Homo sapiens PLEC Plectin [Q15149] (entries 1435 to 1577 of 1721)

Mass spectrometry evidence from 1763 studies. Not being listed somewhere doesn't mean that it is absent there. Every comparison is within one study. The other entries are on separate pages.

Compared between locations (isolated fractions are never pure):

HCT116 vs HCT15 cells, both with BSA vehicle [Homo sapiens]: 1.6x higher (n=6)
nuclear fraction vs cytoplasmic fraction [Homo sapiens HEK293F cells]: 4.2x higher (n=4)
HepG2 cells vs PH5CH hepatocytes [Homo sapiens]: 2.8x lower (n=3)
HLE cells vs PH5CH hepatocytes [Homo sapiens]: 1.6x higher (n=3)
HT-29 cells vs iPSCs [Homo sapiens]: 5.8x higher (n=3)
HUVECs vs iPSCs [Homo sapiens]: 10x higher (n=3)
neurites vs somata, wild-type ZNF804A [Homo sapiens iPSC-derived cortical neurons]: 1.7x higher (n=5)
100,000 g pellet vs 10,000 g pellet [extracellular vesicles from conditioned medium of human Jurkat cells]: 2x lower (n=3)
KURAMOCHI vs OVSAHO cells [Homo sapiens]: 2.8x higher (n=6)
KURAMOCHI vs NIHOVCAR3 cells [Homo sapiens]: 3x higher (n=6)
KURAMOCHI vs CAOV3 cells [Homo sapiens]: 1.9x higher (n=6)
CD44-negative GLAST-negative oligodendrocyte-like cells vs CD44-positive GLAST-positive astrocyte-like cells [sorted cells of the IDH1-mutant astrocytoma-derived line LGG275 after growth factor withdrawal]: 3.3x lower (n=3)
low-density vs normal-density neutrophils, both from G-CSF-treated donors [Homo sapiens]: 2.7x lower (n=6)
MCF-7 vs HEK293 cells [Homo sapiens]: 11x higher (n=3)
MoVes vs small EVs [extracellular vesicles from human MDA-MB-231 breast cancer cells]: 2.1x lower (n=3)
monocytes vs CD8+ T cells [Homo sapiens]: 1.9x higher (n=4)
extracellular vesicle fraction vs soluble factor fraction [serum-free conditioned medium of human MRC5 lung fibroblasts]: 2.1x lower (n=5)
hSYN1::dTomato+ neurons vs SOX2::EGFP+ progenitors at day 40 [Homo sapiens]: 1.4x lower (n=3)
hSYN1::dTomato+ neurons vs SOX2::EGFP+ progenitors at day 90 [Homo sapiens]: 1.4x lower (n=3)
PC3 vs 22RV1 cells, both vehicle controls in full medium [Homo sapiens]: 4.3x higher (n=2)
large EVs vs small EVs, both from non-demented controls [Homo sapiens prefrontal cortex]: 5.1x higher (n=3, technical repeats)
RKO cells vs iPSCs [Homo sapiens]: 1.6x higher (n=3)
RS4;11 B-ALL cells vs EBV B lymphoblastoid cells [Homo sapiens cell surface]: 14x lower (n=3)
skull vs pelvis [Homo sapiens]: 2.3x higher (n=15)
skull vs vertebra [Homo sapiens]: 1.8x higher (n=15)
tumor cell compartment vs stroma compartment, primary tumor [Homo sapiens]: 3.3x lower (n=12)
spinal cord vs cerebral cortex [formalin-fixed paraffin-embedded mid-gestation human fetal brain tissue (14-16 gestational weeks)]: 15x higher (n=6)
small extracellular vesicles vs cell lysate [human SW480 colorectal cancer cells]: 1.7x lower (n=3)
small membrane-bound remnants vs cell lysate [human SW480 colorectal cancer cells]: 1.5x higher (n=3)
small extracellular vesicles vs cell lysate [human SW620 colorectal cancer cells]: 3.3x lower (n=3)
large extracellular vesicles vs cell lysate [human SW620 colorectal cancer cells]: 1.7x lower (n=3)
extracellular vesicles vs whole cell lysate [Homo sapiens trophectoderm stem cells]: 5.3x lower (n=6)
white matter vs cortex in control brain [laser-microdissected formalin-fixed post-mortem human brain tissue]: 2.2x higher (n=3)

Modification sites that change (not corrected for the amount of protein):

K1401 acetylation (Q15149): HDAC2 knockout with catalytically inactive HDAC2 vs wild type [human HAP1 cells]: 1.9x lower (n=3)
K1508 ubiquitylation (GlyGly on lysine) (Q15149): atrial fibrillation vs sinus rhythm [left atrial appendage tissue of patients undergoing cardiac valve surgery]: 1.7x lower (n=3)
K2309 acetylation (Q15149): HDAC3 knockout with catalytically inactive HDAC3 vs wild type [human HAP1 cells]: 1.5x lower (n=3)
K2452 acetylation (Q15149): HDAC2 knockout with catalytically inactive HDAC2 vs wild type [human HAP1 cells]: 1.6x lower (n=3)
K3053 acetylation (Q15149): MS-275 (3 µM, 24 h) vs untreated [human HAP1 cells]: 1.3x higher (n=3)
K3231 acetylation (Q15149): HDAC3 knockout with catalytically inactive HDAC3 vs wild type [human HAP1 cells]: 1.7x lower (n=3)
K3373 ubiquitylation (GlyGly on lysine) (Q15149): atrial fibrillation vs sinus rhythm [left atrial appendage tissue of patients undergoing cardiac valve surgery]: 1.9x lower (n=3)
K3384 ubiquitylation (GlyGly on lysine) (Q15149): atrial fibrillation vs sinus rhythm [left atrial appendage tissue of patients undergoing cardiac valve surgery]: 2.2x lower (n=3)
S1047 phosphorylation (Q15149): hypoxia and glucose deprivation vs normoxia and glucose-replete [human 5637 bladder cancer cells]: 6.6x higher (n=3)
S1047 phosphorylation (Q15149): lapatinib (24 h) vs DMSO [human OE19 oesophageal adenocarcinoma cells]: 1.6x higher (n=3)
S125 phosphorylation (Q15149): cisplatin for 24 h vs untreated, V5 control cells [human OVCAR5 ovarian cancer cells]: 1.8x lower (n=4)
S125 phosphorylation (Q15149): cisplatin for 24 h vs untreated, V5-CT45 cells [human OVCAR5 ovarian cancer cells]: 2.5x lower (n=4)
S125 phosphorylation (Q15149): copanlisib (24 h) vs vehicle control (24 h) [human pancreatic ductal adenocarcinoma cells]: 1.6x lower (n=3)
S125 phosphorylation (Q15149): okadaic acid vs untreated [human retinal pigment epithelial cells]: 1.3x lower (n=3)
S125 phosphorylation (Q15149): DYRK1B-SFB overexpression (doxycycline, 36 h) vs DYRK1B control line [human RPE1 epithelial cells]: 1.5x lower (n=2)
S125 phosphorylation (Q15149): DYRK1A(WT)-SFB overexpression vs parental [human RPE-1 retinal pigment epithelial cells]: 1.4x lower (n=4)
S125 phosphorylation (Q15149): kinase-dead DYRK1A(K188R)-SFB vs wild-type DYRK1A-SFB overexpression [human RPE-1 retinal pigment epithelial cells]: 1.6x higher (n=4)
S125 phosphorylation (Q15149): 2 µM rosiglitazone vs solvent control [differentiated human SGBS adipocytes at day 12]: 2.2x lower (n=4)
S1435 phosphorylation (Q15149): hypoxia and glucose deprivation vs normoxia and glucose-replete [human 5637 bladder cancer cells]: 1.9x lower (n=3)
S1435 phosphorylation (Q15149): MRTX1257 (24 h) vs DMSO [human NCI-H358 lung cancer cells]: 1.6x lower (n=4)
S1435 phosphorylation (Q15149): Salmonella infection (30 min) vs uninfected [human HCT116 cells]: 1.6x lower (n=3)
S1435 phosphorylation (Q15149): MRTX1257 (24 h) vs DMSO [human MIA PaCa-2 pancreatic cancer cells]: 1.6x lower (n=4)
S1435 phosphorylation (Q15149): z-VAD-FMK added to carfilzomib vs carfilzomib alone [human MM.1S multiple myeloma cells]: 2x higher (n=3)
S1435 phosphorylation (Q15149): cisplatin for 24 h vs untreated, V5 control cells [human OVCAR5 ovarian cancer cells]: 1.8x lower (n=4)
S1435 phosphorylation (Q15149): cisplatin for 24 h vs untreated, V5-CT45 cells [human OVCAR5 ovarian cancer cells]: 2x lower (n=4)
S1435 phosphorylation (Q15149): copanlisib (24 h) vs vehicle control (24 h) [human pancreatic ductal adenocarcinoma cells]: 1.7x lower (n=3)
S1435 phosphorylation (Q15149): copanlisib plus subasumstat (24 h) vs vehicle control (24 h) [human pancreatic ductal adenocarcinoma cells]: 1.6x lower (n=3)
S1435 phosphorylation (Q15149): USP7 inhibitor (4 h) vs untreated [human retinal pigment epithelial cells]: 1.9x higher (n=2)
S1435 phosphorylation (Q15149): DYRK1B-SFB overexpression (doxycycline, 36 h) vs DYRK1B control line [human RPE1 epithelial cells]: 2.3x lower (n=2)
S1435 phosphorylation (Q15149): DYRK1A(WT)-SFB overexpression vs parental [human RPE-1 retinal pigment epithelial cells]: 1.8x lower (n=4)
S1435 phosphorylation (Q15149): kinase-dead DYRK1A(K188R)-SFB vs wild-type DYRK1A-SFB overexpression [human RPE-1 retinal pigment epithelial cells]: 2.4x higher (n=4)
S1435 phosphorylation (Q15149): differentiated adipocytes (solvent) vs preadipocytes [differentiated human SGBS adipocytes at day 12 vs human SGBS preadipocytes]: quantified only in preadipocytes (n=4)
S1435 phosphorylation (Q15149): 4 days vs 0 min of differentiation [human pluripotent stem cells differentiating into cerebral organoids]: 1.7x lower (n=4)
S1435 phosphorylation (Q15149): 8 days vs 0 min of differentiation [human pluripotent stem cells differentiating into cerebral organoids]: 1.5x lower (n=4)
S1435 phosphorylation (Q15149): MRTX1257 (24 h) vs DMSO [human SW837 colorectal cancer cells]: 1.7x lower (n=4)
S1435 phosphorylation (Q15149): MRTX1257 (72 h) vs DMSO [human SW837 colorectal cancer cells]: 1.7x lower (n=4)
S1435 phosphorylation (Q15149): 10 µM ALGERNON (72 h) vs untreated [human U251 glioblastoma cells]: 1.6x higher (n=4)
S1435 phosphorylation (Q15149): ETC-159 (56 h) vs vehicle [orthotopic xenograft tumours of human HPAF-II pancreatic cancer cells in NSG mice]: 1.7x lower (n=5)
S149 phosphorylation (Q15149): MRTX1257 (72 h) vs DMSO [human NCI-H358 lung cancer cells]: 1.5x lower (n=4)
S149 phosphorylation (Q15149): monkeypox virus infection (24 h) vs mock [human foreskin fibroblast HFF-1 cells]: 2.6x higher (n=5)
S149 phosphorylation (Q15149): cisplatin for 24 h vs untreated, V5-CT45 cells [human OVCAR5 ovarian cancer cells]: 1.8x lower (n=4)
S149 phosphorylation (Q15149): vvDD-IL2 vaccinia virus infection vs mock [human PANC-1 pancreatic carcinoma cells]: 1.4x higher (n=4)
S149 phosphorylation (Q15149): 2 µM rosiglitazone vs solvent control [differentiated human SGBS adipocytes at day 12]: 7x lower (n=4)
S1554 phosphorylation (Q15149): Salmonella infection (30 min) vs uninfected [human HCT116 cells]: 3.5x higher (n=3)
S1554 phosphorylation (Q15149): Salmonella infection (2 h) vs uninfected [human HCT116 cells]: 4.2x higher (n=3)
S1721 phosphorylation (Q15149): CT45 siRNA vs control siRNA, carboplatin [human 59M ovarian cancer cells]: 2.2x lower (n=4)
S1721 phosphorylation (Q15149): CRP-XL (10 µg/ml, 5 min) vs resting [washed blood platelets from healthy adult volunteers]: 3.8x higher (n=5)
S1721 phosphorylation (Q15149): 500 nM HSND80 (24 h) vs DMSO [human MDA-MB-231 breast cancer cells]: 1.9x higher (n=4)
S1721 phosphorylation (Q15149): MRTX1257 (24 h) vs DMSO [human MIA PaCa-2 pancreatic cancer cells]: 1.6x higher (n=4)
S1721 phosphorylation (Q15149): USP7 inhibitor (2 h) vs untreated [human retinal pigment epithelial cells]: 1.5x higher (n=3)
S1721 phosphorylation (Q15149): USP7 inhibitor (4 h) vs untreated [human retinal pigment epithelial cells]: 1.7x higher (n=2)
S1721 phosphorylation (Q15149): okadaic acid vs untreated [human retinal pigment epithelial cells]: 2.1x higher (n=3)
S1721 phosphorylation (Q15149): DYRK1A(WT)-SFB overexpression vs parental [human RPE-1 retinal pigment epithelial cells]: 1.4x higher (n=4)
S1721 phosphorylation (Q15149): kinase-dead DYRK1A(K188R)-SFB vs wild-type DYRK1A-SFB overexpression [human RPE-1 retinal pigment epithelial cells]: 1.6x lower (n=4)
S1721 phosphorylation (Q15149): lipid-tethered Siglec-9 glycopolypeptide vs vehicle, both with LPS for 5 min [CMAS knockout THP-1 macrophages stimulated with LPS]: 1.5x higher (n=3)
S1732 phosphorylation (Q15149): HBSS starvation (1 h) vs fed DMEM [human A549 cells]: 2.9x higher (n=6)
S1732 phosphorylation (Q15149): CRP-XL (10 µg/ml, 5 min) vs resting [washed blood platelets from healthy adult volunteers]: 3.2x higher (n=5)
S1732 phosphorylation (Q15149): 10% serum (10 min) vs untreated [human BT-474 cells]: 2.4x lower (n=4)
S1732 phosphorylation (Q15149): 10% serum (10 min) vs untreated [human HaCaT cells]: 1.9x higher (n=4)
S1732 phosphorylation (Q15149): Salmonella infection for 2 h vs 30 min [human HCT116 cells]: 1.6x lower (n=3)
S1732 phosphorylation (Q15149): advanced heart failure vs non-failing control [left ventricle myocardium of adult humans]: 2x lower (n=8)
S1732 phosphorylation (Q15149): cisplatin for 24 h vs untreated, V5-CT45 cells [human OVCAR5 ovarian cancer cells]: 3.1x lower (n=4)
S1732 phosphorylation (Q15149): okadaic acid vs untreated [human retinal pigment epithelial cells]: 1.6x higher (n=3)
S1732 phosphorylation (Q15149): LB-100 (4 µM, 12 h) vs untreated [human SW-480 colorectal adenocarcinoma cells]: 2.2x higher (n=4)
S2039 phosphorylation (Q15149): MRTX1257 (24 h) vs DMSO [human NCI-H358 lung cancer cells]: 3.3x lower (n=4)
S2039 phosphorylation (Q15149): USP7 inhibitor (2 h) vs untreated [human retinal pigment epithelial cells]: 1.6x higher (n=3)
S2039 phosphorylation (Q15149): USP7 inhibitor (4 h) vs untreated [human retinal pigment epithelial cells]: 1.9x higher (n=2)
S2039 phosphorylation (Q15149): okadaic acid vs untreated [human retinal pigment epithelial cells]: 2.2x higher (n=3)
S2039 phosphorylation (Q15149): LB-100 (4 µM, 12 h) vs untreated [human SW-480 colorectal adenocarcinoma cells]: quantified only in LB-100 (n=4)
S2578 phosphorylation (Q15149): vvDD-IL2 vaccinia virus infection vs mock [human PANC-1 pancreatic carcinoma cells]: 3.9x higher (n=4)
S2782 phosphorylation (Q15149): vvDD-IL2 vaccinia virus infection vs mock [human PANC-1 pancreatic carcinoma cells]: 1.4x higher (n=4)
S3116 phosphorylation (Q15149): USP7 inhibitor (2 h) vs untreated [human retinal pigment epithelial cells]: 1.4x lower (n=3)
S3116 phosphorylation (Q15149): okadaic acid vs untreated [human retinal pigment epithelial cells]: 2.9x higher (n=3)
S3309 phosphorylation (Q15149): vvDD-IL2 vaccinia virus infection vs mock [human PANC-1 pancreatic carcinoma cells]: 1.3x lower (n=4)
S3441 phosphorylation (Q15149): LB-100 (4 µM, 12 h) vs untreated [human SW-480 colorectal adenocarcinoma cells]: 3.7x higher (n=4)
S4037 phosphorylation (Q15149): 10% serum (10 min) vs untreated [human cardiac myocytes (HCM) in culture]: 1.9x lower (n=4)
S4037 phosphorylation (Q15149): 10% serum (10 min) vs untreated [human HaCaT cells]: 2.7x higher (n=4)
S4054 phosphorylation (Q15149): 10% serum (10 min) vs untreated [human cardiac myocytes (HCM) in culture]: 2.5x higher (n=4)
S4054 phosphorylation (Q15149): 10% serum (10 min) vs untreated [human HaCaT cells]: 6.3x higher (n=4)
S4054 phosphorylation (Q15149): 10% serum (10 min) vs untreated [human ML-1 cells]: 2x higher (n=4)
S4374 phosphorylation (Q15149): okadaic acid vs untreated [human retinal pigment epithelial cells]: 2.4x lower (n=3)
S4374 phosphorylation (Q15149): 2 µM rosiglitazone vs solvent control [differentiated human SGBS adipocytes at day 12]: 8.4x lower (n=4)
S4374 phosphorylation (Q15149): ionizing irradiation vs untreated, RNA-Bee lysis [human U2OS osteosarcoma cells]: 35x higher (n=3)
S4382 phosphorylation (Q15149): 10% serum (10 min) vs untreated [human HaCaT cells]: 1.5x higher (n=4)
S4382 phosphorylation (Q15149): cardiac progenitor cell EVs (30 min) vs PBS [human HMEC-1 microvascular endothelial cells]: 2.9x higher (n=3)
S4382 phosphorylation (Q15149): cisplatin for 24 h vs untreated, V5 control cells [human OVCAR5 ovarian cancer cells]: 3.4x lower (n=4)
S4382 phosphorylation (Q15149): cisplatin for 24 h vs untreated, V5-CT45 cells [human OVCAR5 ovarian cancer cells]: 5.1x lower (n=4)
S4382 phosphorylation (Q15149): GLP-1 (100 nM) vs buffer with 10 mM glucose [human pancreatic islets from an organ donor]: 3.3x lower (n=4)
S4382 phosphorylation (Q15149): semaglutide (100 nM) vs buffer with 10 mM glucose [human pancreatic islets from an organ donor]: 3.7x lower (n=4)
S4382 phosphorylation (Q15149): USP7 inhibitor (4 h) vs untreated [human retinal pigment epithelial cells]: 1.4x lower (n=2)
S4382 phosphorylation (Q15149): okadaic acid vs untreated [human retinal pigment epithelial cells]: 2.7x lower (n=3)
S4382 phosphorylation (Q15149): DYRK1A(WT)-SFB overexpression vs parental [human RPE-1 retinal pigment epithelial cells]: 1.4x higher (n=4)
S4382 phosphorylation (Q15149): kinase-dead DYRK1A(K188R)-SFB vs wild-type DYRK1A-SFB overexpression [human RPE-1 retinal pigment epithelial cells]: 1.6x lower (n=4)
S4382 phosphorylation (Q15149): 2 µM rosiglitazone vs solvent control [differentiated human SGBS adipocytes at day 12]: 2.4x lower (n=4)
S4382 phosphorylation (Q15149): insulin (10 nM, 15 min) vs unstimulated [human SH-SY5Y neuroblastoma cells, serum-starved for 4 h]: 1.8x higher (n=5)
S4382 phosphorylation (Q15149): IGF-1 (10 nM, 15 min) vs unstimulated [human SH-SY5Y neuroblastoma cells, serum-starved for 4 h]: 2x higher (n=6)
S4382 phosphorylation (Q15149): 1Ins analog (10 nM, 15 min) vs unstimulated [human SH-SY5Y neuroblastoma cells, serum-starved for 4 h]: 1.9x higher (n=6)
S4382 phosphorylation (Q15149): 8 days vs 0 min of differentiation [human pluripotent stem cells differentiating into cerebral organoids]: 1.8x higher (n=4)
S4382 phosphorylation (Q15149): LB-100 (4 µM, 12 h) vs untreated [human SW-480 colorectal adenocarcinoma cells]: 9.1x lower (n=4)
S4382 phosphorylation (Q15149): 10 µM ALGERNON (72 h) vs untreated [human U251 glioblastoma cells]: 1.7x lower (n=4)
S4384 phosphorylation (Q15149): 14H SGK inhibitor vs DMSO, both with IGF1 [human HEK293 cells]: 1.7x lower (n=3)
S4384 and/or S4385 phosphorylation (Q15149): DYRK1A(WT)-SFB overexpression vs parental [human RPE-1 retinal pigment epithelial cells]: 1.8x higher (n=4)
S4384 and/or S4385 phosphorylation (Q15149): kinase-dead DYRK1A(K188R)-SFB vs wild-type DYRK1A-SFB overexpression [human RPE-1 retinal pigment epithelial cells]: 1.6x lower (n=4)
S4385 phosphorylation (Q15149): CT45 siRNA vs control siRNA, carboplatin [human 59M ovarian cancer cells]: quantified only in siCT45 carboplatin (n=4)
S4385 phosphorylation (Q15149): CRP-XL (10 µg/ml, 5 min) vs resting [washed blood platelets from healthy adult volunteers]: 2.1x higher (n=5)
S4385 phosphorylation (Q15149): DYRK1B-SFB overexpression (doxycycline, 36 h) vs DYRK1B control line [human RPE1 epithelial cells]: 2x higher (n=2)
S4385 phosphorylation (Q15149): 2 µM rosiglitazone vs solvent control [differentiated human SGBS adipocytes at day 12]: 2.2x lower (n=4)
S4386 phosphorylation (Q15149): VEGFA (15 min) vs untreated [human coronary artery endothelial cells in culture]: 3.9x higher (n=4)
S4386 phosphorylation (Q15149): MRTX1257 (24 h) vs DMSO [human NCI-H358 lung cancer cells]: 1.5x lower (n=4)
S4386 phosphorylation (Q15149): 10% serum (10 min) vs untreated [human HaCaT cells]: 1.9x higher (n=4)